# Odr4 – Protein odr-4 homolog, Rattus norvegicus

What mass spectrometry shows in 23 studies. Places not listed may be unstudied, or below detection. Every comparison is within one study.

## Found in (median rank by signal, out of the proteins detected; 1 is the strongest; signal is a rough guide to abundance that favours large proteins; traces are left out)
* prostate [rank 1300 of 3900 (1 study)]
* submandibular gland [rank 1900 of 4700 (1 study)]
* INS-1E cells [rank 2900 of 10000 (1 study)]
* kidney tubules [rank 2400 of 5900 (1 study)]
* INS-1 cells [rank 2300 of 5000 (1 study)]
* spinal cord [rank 2900 of 6700 (2 studies)]
* heart [rank 2900 of 6500 (2 studies, 2300 to 3400)]
* kidney [rank 3100 of 7300 (3 studies, 2600 to 3500)]
* glomerulus [rank 2900 of 6200 (1 study)]
* liver [rank 2500 of 4600 (3 studies, 1900 to 3000)]
* RCS cells [rank 2300 of 3400 (1 study)]
* cultured neuronal cells [rank 3400 of 6300 (1 study)]
* NR8383 cells [rank 3400 of 6000 (1 study)]
* neurointermediate lobe of pituitary [rank 3600 of 7000 (1 study)]
* hippocampus [rank 4500 of 8500 (2 studies, 4000 to 5100)]
* bone marrow mesenchymal stromal cells [rank 4300 of 7300 (1 study)]
* frontal cortex [rank 4400 of 6700 (1 study)]
* heart primordium [rank 4700 of 7200 (1 study)]
* primitive heart tube [rank 4900 of 7100 (1 study)]

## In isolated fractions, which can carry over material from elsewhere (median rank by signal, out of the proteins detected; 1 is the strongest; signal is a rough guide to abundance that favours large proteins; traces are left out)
* INS-1E cells, membranes [rank 1300 of 9300 (1 study)]
* liver, microsomes [rank 1200 of 5400 (1 study)]

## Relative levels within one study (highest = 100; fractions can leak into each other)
* fractions of INS-1E cells: membranes 100, whole 36, nucleus 18, cytoplasm 4

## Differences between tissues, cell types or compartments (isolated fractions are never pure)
* cytoplasm vs total lysate — Rattus norvegicus INS-1E cells — 13× lower (n=3)
* membrane fraction vs total lysate — Rattus norvegicus INS-1E cells — 2.2× higher (n=3)
* nucleus vs total lysate — Rattus norvegicus INS-1E cells — 2.1× lower (n=3)